Arabidopsis thaliana GSTU1 (Glutathione S-transferase U1)

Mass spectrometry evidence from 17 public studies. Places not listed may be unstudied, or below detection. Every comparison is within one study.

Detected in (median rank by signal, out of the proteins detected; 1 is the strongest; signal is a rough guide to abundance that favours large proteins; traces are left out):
root	rank 1500 of 5700 (6 studies, 360 to 2600)
seedling	rank 2300 of 4900 (7 studies, 1300 to 3400)
shoot	rank 2900 of 6100 (2 studies, 2600 to 3200)
whole plant	rank 3700 of 7700 (2 studies, 630 to 6800)

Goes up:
whole seedlings of Arabidopsis thaliana Col-0 grown 3 days in the dark | 24 h white light vs 0 h (etiolated) | 6.1× (n=3)
whole seedlings of Arabidopsis thaliana Col-0 grown 3 days in the dark | 48 h white light vs 0 h (etiolated) | 13× (n=3)
3-day-old Arabidopsis thaliana seedlings | heterozygous uS10c deletion vs wild type | 2.2× (n=3)
3-day-old Arabidopsis thaliana seedlings | bpg2 mutant with heterozygous uS10c deletion vs wild type | 2× (n=3)
seedlings of Arabidopsis thaliana Col-0 | 150 mM NaCl for 2 days vs untreated, in Col-0 | 7.9× (n=3)
Arabidopsis thaliana Col-0 plants | carbon starvation vs control with carbon | 1.6× (n=4)

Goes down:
roots of 11-day-old Arabidopsis thaliana seedlings | 10 mM KNO3 vs 1 mM KNO3, in Col-0 wild type | 3.6× (n=4)
axenic Arabidopsis thaliana seedlings grown in vitro for 24 days | chs5 mutant vs Col-0 wild type, both mock-inoculated | 3.4× (n=3)
Arabidopsis thaliana Col-0 plants | nitrogen starvation vs control with nitrogen | 3.2× (n=4)
Arabidopsis thaliana plants | nitrogen starvation vs control with nitrogen, in atg5 knockout | 6.8× (n=4)
Arabidopsis thaliana plants | nitrogen starvation vs control with nitrogen, in atg7 knockout | 12× (n=4)
Arabidopsis thaliana plants | nitrogen starvation vs control with nitrogen, in atg8 nine-gene mutant | 8× (n=4)